Streptomyces albus SSHG_03630, Cytochrome P450-family protein

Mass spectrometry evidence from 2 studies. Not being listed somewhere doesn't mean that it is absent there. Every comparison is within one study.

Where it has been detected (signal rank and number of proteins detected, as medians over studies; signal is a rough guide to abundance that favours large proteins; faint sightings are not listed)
- cultured cells; no. 490 of 1800 (2 studies, 470 to 510)

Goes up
- 1 copy of CYP119 vs control strain without CYP119 — Streptomyces albus cultures grown in test tubes for 1 day — 1.8× (n=6)
- 3 copies of CYP119 vs control strain without CYP119 — Streptomyces albus cultures grown in test tubes for 1 day — 2.2× (n=6)